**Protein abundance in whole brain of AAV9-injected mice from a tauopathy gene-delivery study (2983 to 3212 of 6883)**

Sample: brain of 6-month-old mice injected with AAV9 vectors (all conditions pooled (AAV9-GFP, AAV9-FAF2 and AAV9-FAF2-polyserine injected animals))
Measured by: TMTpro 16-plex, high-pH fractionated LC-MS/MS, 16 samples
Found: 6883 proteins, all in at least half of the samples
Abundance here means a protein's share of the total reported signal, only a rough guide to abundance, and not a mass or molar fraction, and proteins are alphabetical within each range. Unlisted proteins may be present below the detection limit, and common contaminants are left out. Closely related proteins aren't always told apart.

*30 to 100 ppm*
Aamp Angio-associated migratory cell protein
Abca5 Cholesterol transporter ABCA5
Abcd2 ATP-binding cassette sub-family D member 2
Abhd4 (Lyso)-N-acylphosphatidylethanolamine lipase
Abl2 Tyrosine-protein kinase ABL2
Acads Short-chain specific acyl-CoA dehydrogenase, mitochondrial
Ace Angiotensin-converting enzyme
Actl6b Actin-like protein 6B
Adam11 Disintegrin and metalloproteinase domain-containing protein 11
Afg1l AFG1-like ATPase
Ago1 Protein argonaute-1
Aimp2 Aminoacyl tRNA synthase complex-interacting multifunctional protein 2
Akap7 A-kinase anchor protein 7 isoform alpha
Alg11 GDP-Man:Man(3)GlcNAc(2)-PP-Dol alpha-1,2-mannosyltransferase
Amt Aminomethyltransferase, mitochondrial
Ankib1 Ankyrin repeat and IBR domain-containing protein 1
Ankmy2 Ankyrin repeat and MYND domain-containing protein 2
Arid1a AT-rich interactive domain-containing protein 1A
Atl3 Atlastin-3
Bckdha 2-oxoisovalerate dehydrogenase subunit alpha, mitochondrial
Brk1 Protein BRICK1
Cacnb1 Voltage-dependent L-type calcium channel subunit beta-1
Cacng8 Voltage-dependent calcium channel gamma-8 subunit
Cbr4 3-oxoacyl-[acyl-carrier-protein] reductase
Ccar1 Cell division cycle and apoptosis regulator protein 1
Ccdc124 Coiled-coil domain-containing protein 124
Cdk11b Cyclin-dependent kinase 11B
Chmp1a Charged multivesicular body protein 1a
Chmp2a Charged multivesicular body protein 2a
Cirbp Cold-inducible RNA-binding protein
Clpb Mitochondrial disaggregase
Cnn3 Calponin-3
Cnnm1 Metal transporter CNNM1
Commd8 COMM domain-containing protein 8
Cope Coatomer subunit epsilon
Cops8 COP9 signalosome complex subunit 8
Coq7 NADPH-dependent 3-demethoxyubiquinone 3-hydroxylase, mitochondrial
Coq8b Atypical kinase COQ8B, mitochondrial
Cpox Oxygen-dependent coproporphyrinogen-III oxidase, mitochondrial
Cpped1 Serine/threonine-protein phosphatase CPPED1
Cryzl2 Quinone oxidoreductase-like protein 2
Cstf2 Cleavage stimulation factor subunit 2
Cstf3 Cleavage stimulation factor subunit 3
Ctsa Lysosomal protective protein
Cwc15 Spliceosome-associated protein CWC15 homolog
Czib CXXC motif containing zinc binding protein
Dap3 Small ribosomal subunit protein mS29
Ddi2 Protein DDI1 homolog 2
Des Desmin
Dhx29 ATP-dependent RNA helicase DHX29
Dkc1 H/ACA ribonucleoprotein complex subunit DKC1
Dnajb14 DnaJ homolog subfamily B member 14
Dnajc19 Mitochondrial import inner membrane translocase subunit TIM14
Doc2a Double C2-like domain-containing protein alpha
Dusp15 Dual specificity protein phosphatase 15
Dynll1 Dynein light chain 1, cytoplasmic
Eef1akmt2 EEF1A lysine methyltransferase 2
Eif3h Eukaryotic translation initiation factor 3 subunit H
Eipr1 EARP and GARP complex-interacting protein 1
Elavl4 ELAV-like protein 4
Elfn2 Protein phosphatase 1 regulatory subunit 29
Emc7 Endoplasmic reticulum membrane protein complex subunit 7
Endog Endonuclease G, mitochondrial
Epg5 Ectopic P granules protein 5 homolog
Ermp1 Endoplasmic reticulum metallopeptidase 1
Fam120b Constitutive coactivator of peroxisome proliferator-activated receptor gamma
Fbxl20 F-box/LRR-repeat protein 20
Fbxo6 F-box only protein 6
Fen1 Flap endonuclease 1
Fkbp2 Peptidyl-prolyl cis-trans isomerase FKBP2
Fnta Protein farnesyltransferase/geranylgeranyltransferase type-1 subunit alpha
Gabrg2 Gamma-aminobutyric acid receptor subunit gamma-2
Galk1 Galactokinase
Gfus GDP-L-fucose synthase
Gjb6 Gap junction beta-6 protein
Gmpr GMP reductase 1
Gng3 Guanine nucleotide-binding protein G(I)/G(S)/G(O) subunit gamma-3
Gpc1 Glypican-1
Gprin3 G protein-regulated inducer of neurite outgrowth 3
Grid1 Glutamate receptor ionotropic, delta-1
Gucy1a1 Guanylate cyclase soluble subunit alpha-1
H1-4 Histone H1.4
Hid1 Protein HID1
Hint3 Adenosine 5'-monophosphoramidase HINT3
Hmgn3 High mobility group nucleosome-binding domain-containing protein 3
Hsd17b8 (3R)-3-hydroxyacyl-CoA dehydrogenase
Htra1 Serine protease HTRA1
Igsf21 Immunoglobulin superfamily member 21
Ik Protein Red
Iqgap2 Ras GTPase-activating-like protein IQGAP2
Itpr2 Inositol 1,4,5-trisphosphate-gated calcium channel ITPR2
Kcnc3 Voltage-gated potassium channel KCNC3
Kcnd2 A-type voltage-gated potassium channel KCND2
Kcnn2 Small conductance calcium-activated potassium channel protein 2
Kng1 Kininogen-1
Kyat1 Kynurenine--oxoglutarate transaminase 1
Lgalsl Galectin-related protein
Lman2 Vesicular integral-membrane protein VIP36
Lmtk3 Serine/threonine-protein kinase LMTK3
Lysmd1 LysM and putative peptidoglycan-binding domain-containing protein 1
Map4k3 Mitogen-activated protein kinase kinase kinase kinase 3
Mark4 MAP/microtubule affinity-regulating kinase 4
Matk Megakaryocyte-associated tyrosine-protein kinase
Mcee Methylmalonyl-CoA epimerase, mitochondrial
Mctp1 Multiple C2 and transmembrane domain-containing protein 1
Mob4 MOB-like protein phocein
Mogs Mannosyl-oligosaccharide glucosidase
Mpz Myelin protein P0
Mri1 Methylthioribose-1-phosphate isomerase
Mrpl3 Large ribosomal subunit protein uL3m
Mrpl37 Large ribosomal subunit protein mL37
Mrpl4 Large ribosomal subunit protein uL4m
Mrpl9 Large ribosomal subunit protein bL9m
Mrps7 Small ribosomal subunit protein uS7m
Mta1 Metastasis-associated protein MTA1
Mtcl1 Microtubule cross-linking factor 1
Mtmr12 Myotubularin-related protein 12
Mtmr6 Phosphatidylinositol-3,5-bisphosphate 3-phosphatase MTMR6
Mtss1 Protein MTSS 1
Mybbp1a Myb-binding protein 1A
Nagk N-acetyl-D-glucosamine kinase
Nck2 Cytoplasmic protein NCK2
Ndufa1 NADH dehydrogenase [ubiquinone] 1 alpha subcomplex subunit 1
Niban2 Protein Niban 2
Nme3 Nucleoside diphosphate kinase 3
Nptxr Neuronal pentraxin receptor
Nrbp1 Nuclear receptor-binding protein
Nup205 Nucleoporin 205
Nup210 Nuclear pore membrane glycoprotein 210
Obscn Obscurin
Odr4 Protein odr-4 homolog
P33monox Putative monooxygenase p33MONOX
Pak5 Serine/threonine-protein kinase PAK 5
Pbdc1 Protein PBDC1
Pbrm1 Protein polybromo-1
Pcdh7 Protocadherin 7
Pcna Proliferating cell nuclear antigen
Pcyt1b Choline-phosphate cytidylyltransferase B
Pfdn4 Prefoldin subunit 4
Pi4k2a Phosphatidylinositol 4-kinase type 2-alpha
Pik3cb Phosphatidylinositol 4,5-bisphosphate 3-kinase catalytic subunit beta isoform
Pip4p1 Type 1 phosphatidylinositol 4,5-bisphosphate 4-phosphatase
Pir Pirin
Pitpnm3 Membrane-associated phosphatidylinositol transfer protein 3
Plekha7 Pleckstrin homology domain-containing family A member 7
Plekhd1 Pleckstrin homology domain-containing family D member 1
Pmm2 Phosphomannomutase 2
Pnkd Probable thioesterase PNKD
Polr2e DNA-directed RNA polymerases I, II, and III subunit RPABC1
Ppfia1 Ppfia1 protein
Ppil1 Peptidyl-prolyl cis-trans isomerase-like 1
Ppip5k1 Inositol hexakisphosphate and diphosphoinositol-pentakisphosphate kinase 1
Ppp1r11 E3 ubiquitin-protein ligase PPP1R11
Ppp1r2 Protein phosphatase inhibitor 2
Praf2 PRA1 family protein 2
Prmt5 Protein arginine N-methyltransferase 5
Psmb6 Proteasome subunit beta type-6
Psme3ip1 PSME3-interacting protein
Psph Phosphoserine phosphatase
Pten Phosphatidylinositol 3,4,5-trisphosphate 3-phosphatase and dual-specificity protein phosphatase PTEN
Ptgr3 Prostaglandin reductase-3
Ptprf Receptor-type tyrosine-protein phosphatase F
Rab24 Ras-related protein Rab-24
Rab3b Ras-related protein Rab-3B
Ranbp9 Ran-binding protein 9
Rbm8a RNA-binding protein 8A
Rictor Rapamycin-insensitive companion of mTOR
Rnf123 E3 ubiquitin-protein ligase RNF123
Rnps1 RNA-binding protein with serine-rich domain 1
Robo1 Roundabout homolog 1
Rps29 Small ribosomal subunit protein uS14
Rufy1 RUN and FYVE domain-containing protein 1
Rundc3a RUN domain-containing protein 3A
Scn2b Sodium channel regulatory subunit beta-2
Scn8a Sodium channel protein type 8 subunit alpha
Sel1l Protein sel-1 homolog 1
Serpini1 Neuroserpin
Sestd1 SEC14 domain and spectrin repeat-containing protein 1
Shc3 SHC-transforming protein 3
Shfl Shiftless antiviral inhibitor of ribosomal frameshifting protein homolog
Slc24a2 Sodium/potassium/calcium exchanger 2
Slc25a15 Mitochondrial ornithine transporter 1
Slc25a31 ADP/ATP translocase 4
Slc39a12 Zinc transporter ZIP12
Smap2 Stromal membrane-associated protein 2
Smarce1 SWI/SNF-related matrix-associated actin-dependent regulator of chromatin subfamily E member 1
Smchd1 Structural maintenance of chromosomes flexible hinge domain-containing protein 1
Snrk SNF-related serine/threonine-protein kinase
Snrpb2 U2 small nuclear ribonucleoprotein B''
Snx16 Sorting nexin-16
Spryd4 SPRY domain-containing protein 4
Srprb Signal recognition particle receptor subunit beta
Stx6 Syntaxin-6
Stx8 Syntaxin-8
Suox Sulfite oxidase, mitochondrial
Supt5h Transcription elongation factor SPT5
Supv3l1 ATP-dependent RNA helicase SUPV3L1, mitochondrial
Syt11 Synaptotagmin-11
Taco1 Translational activator of cytochrome c oxidase 1
Tbc1d5 TBC1 domain family member 5
Tbce Tubulin-specific chaperone E
Tex2 Testis-expressed protein 2
Tgfbrap1 Transforming growth factor-beta receptor-associated protein 1
Thnsl2 Threonine synthase-like 2
Timm10 Mitochondrial import inner membrane translocase subunit Tim10
Tmem201 Transmembrane protein 201
Tmem63b Mechanosensitive cation channel TMEM63B
Tmx1 Thioredoxin-related transmembrane protein 1
Tmx4 Thioredoxin-related transmembrane protein 4
Tomm7 Mitochondrial import receptor subunit TOM7 homolog
Tor1aip1 Torsin-1A-interacting protein 1
Tprg1l Tumor protein p63-regulated gene 1-like protein
Trappc12 Trafficking protein particle complex subunit 12
Trappc13 Trafficking protein particle complex subunit 13
Trim9 E3 ubiquitin-protein ligase TRIM9
Trpv2 Transient receptor potential cation channel subfamily V member 2
Tsr2 Pre-rRNA-processing protein TSR2 homolog
Ttll12 Tubulin--tyrosine ligase-like protein 12
Ttn Titin
Tubgcp2 Gamma-tubulin complex component 2
Ube2v2 Ubiquitin-conjugating enzyme E2 variant 2
Ubl4a Ubiquitin-like protein 4A
Uck1 Uridine-cytidine kinase 1
Ufsp2 Ufm1-specific protease 2
Uqcc2 Ubiquinol-cytochrome c reductase complex assembly factor 2
Uvrag UV radiation resistance-associated protein
Wfs1 Wolframin
Xrn2 5'-3' exoribonuclease 2
Ythdf3 YTH domain-containing family protein 3
Zyg11b Protein zyg-11 homolog B